Drosophila melanogaster Marf – Transmembrane GTPase Marf [Q7YU24]

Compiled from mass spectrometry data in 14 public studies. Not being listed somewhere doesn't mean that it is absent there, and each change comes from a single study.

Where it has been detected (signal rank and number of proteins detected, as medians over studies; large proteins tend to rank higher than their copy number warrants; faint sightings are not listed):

- head  rank 1400 of 4600 (4 studies, 640 to 2100)
- flight muscle  rank 1100 of 2200 (1 study)
- larva  rank 2100 of 5100 (2 studies, 1600 to 2500)
- testis  rank 2400 of 5700 (1 study)
- prepupa  rank 2700 of 6900 (1 study)
- whole body  rank 2000 of 3100 (3 studies, 1100 to 2000)
- S2R+ cells  rank 2900 of 4200 (1 study)

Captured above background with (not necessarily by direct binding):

- Zuc IP vs OreR control IP — immunoprecipitates from DTME-crosslinked ovaries of Drosophila melanogaster — 12x (n=3)
- Zucchini-TurboID pull-down vs NES-TurboID control — ovaries of transgenic Drosophila melanogaster expressing TurboID fusions — 5.3x (n=6)
- UV crosslinked vs non-crosslinked — oligo-dT polyA+ RNA pull-downs from Drosophila S2 cells — quantified only in UV (n=3)